Title: Bnip2, BCL2 interacting protein 2 in Rattus norvegicus [A0A0G2K1P3]

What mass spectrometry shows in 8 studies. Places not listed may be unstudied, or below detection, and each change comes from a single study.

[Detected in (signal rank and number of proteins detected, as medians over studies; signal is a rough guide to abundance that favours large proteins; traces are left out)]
cultured neuronal cells: #2900 of 6300 (1 study)
bone marrow mesenchymal stromal cells: #3300 of 7300 (1 study)
glomerulus: #3200 of 6200 (1 study)
heart: #3000 of 5500 (2 studies, 2700 to 3300)
medial amygdala: #2800 of 4500 (1 study)
NR8383 cells: #3800 of 6000 (1 study)

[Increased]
angiotumoroid (tumor cells plus microvascular fragments) vs microvascular fragment spheroid — angiotumoroids of primary rat breast tumor cells co-cultured with adipose-derived microvascular fragments in low-attachment culture vs spheroids of rat adipose-derived microvascular fragments grown in low-attachment culture — 1.8x (n=4)